## Kcnn3, Small conductance calcium-activated potassium channel protein 3, Rattus norvegicus

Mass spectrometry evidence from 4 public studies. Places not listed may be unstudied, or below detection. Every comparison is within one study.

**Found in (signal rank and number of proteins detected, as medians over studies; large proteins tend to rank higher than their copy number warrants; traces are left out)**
  cultured neuronal cells | rank 2200 of 6300 (1 study)
  NR8383 cells | rank 2700 of 6000 (1 study)

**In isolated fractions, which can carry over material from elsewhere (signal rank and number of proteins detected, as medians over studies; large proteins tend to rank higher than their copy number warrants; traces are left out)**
  L6 myoblasts, membranes | rank 1800 of 6200 (1 study)

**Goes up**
  membrane-enriched fraction of rat L6 myoblast cell line differentiated into myotubes; 1 day of differentiation vs undifferentiated myoblasts: 2x (n=3)
  membrane-enriched fraction of rat L6 myoblast cell line differentiated into myotubes; 3 days of differentiation vs undifferentiated myoblasts: 2.1x (n=3)
  membrane-enriched fraction of rat L6 myoblast cell line differentiated into myotubes; 7-day myotubes vs undifferentiated myoblasts: 2.4x (n=3)

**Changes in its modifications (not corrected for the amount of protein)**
  S124 phosphorylation (P70605): differentiated rat L6 myotubes; thapsigargin vs untreated: 2.5x lower (n=4)
  S124 phosphorylation (P70605): differentiated rat L6 myotubes; hyperosmotic stress vs untreated: 5.4x lower (n=3)
  S129 phosphorylation (P70605): differentiated rat L6 myotubes; DNP vs untreated: 2.3x higher (n=4)
  S160 phosphorylation (P70605): differentiated rat L6 myotubes; thapsigargin vs untreated: 1.8x lower (n=4)
  S168 phosphorylation (P70605): differentiated rat L6 myotubes; TPA vs untreated: 9.2x higher (n=3)